## Equus caballus LPAR1, Lysophosphatidic acid receptor 1

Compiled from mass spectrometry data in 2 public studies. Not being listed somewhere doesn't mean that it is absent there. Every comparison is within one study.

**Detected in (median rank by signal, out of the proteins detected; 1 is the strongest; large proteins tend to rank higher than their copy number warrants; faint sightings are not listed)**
* articular cartilage [rank 700 of 3000 (1 study)]
* superficial digital flexor tendon [rank 1800 of 4600 (1 study)]
* deep digital flexor tendon [rank 1700 of 3900 (1 study)]
* common digital extensor tendon [rank 1900 of 3800 (1 study)]